**pre-rRNA 2'-O-ribose RNA methyltransferase FTSJ3 (Ftsj3) in Rattus norvegicus [Q5RJT2]**

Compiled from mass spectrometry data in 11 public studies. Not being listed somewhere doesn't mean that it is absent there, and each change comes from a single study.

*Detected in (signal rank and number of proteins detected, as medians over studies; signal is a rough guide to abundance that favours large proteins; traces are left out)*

  heart primordium	no. 1100 of 7200 (1 study)
  INS-1 cells	no. 1200 of 5000 (1 study)
  INS-1 832/13 cells	no. 990 of 3200 (1 study)
  primitive heart tube	no. 1700 of 7100 (1 study)
  RCS cells	no. 1300 of 3400 (1 study)
  NR8383 cells	no. 2400 of 6000 (1 study)
  bone marrow mesenchymal stromal cells	no. 3300 of 7300 (1 study)
  cardiomyocytes	no. 3300 of 5500 (1 study)
  INS-1E cells	no. 5200 of 10000 (1 study)

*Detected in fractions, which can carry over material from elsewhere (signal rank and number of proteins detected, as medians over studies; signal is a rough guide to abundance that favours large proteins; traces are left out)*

  L6 myoblasts, membranes	no. 730 of 6200 (1 study)
  INS-1E cells, nucleus	no. 1000 of 9300 (1 study)

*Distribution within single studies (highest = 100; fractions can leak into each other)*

  fractions of INS-1E cells: nucleus 100, cytoplasm 9, whole 6, membranes 4

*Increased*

  bile acid diet (1% w/w, 10 days) vs control diet [colonic epithelial cells isolated from male Wistar Munich rats]: 1.5× (n=5)
  Tbx18 transduction vs GFP transduction [neonatal rat ventricular myocytes in culture]: 1.3× (n=5)

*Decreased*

  3 days of differentiation vs undifferentiated myoblasts [membrane-enriched fraction of rat L6 myoblast cell line differentiated into myotubes]: 1.7× (n=3)
  7-day myotubes vs undifferentiated myoblasts [membrane-enriched fraction of rat L6 myoblast cell line differentiated into myotubes]: 1.9× (n=3)

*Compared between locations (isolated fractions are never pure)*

  membrane fraction vs total lysate [Rattus norvegicus INS-1E cells]: 2× lower (n=3)
  nucleus vs total lysate [Rattus norvegicus INS-1E cells]: 15× higher (n=3)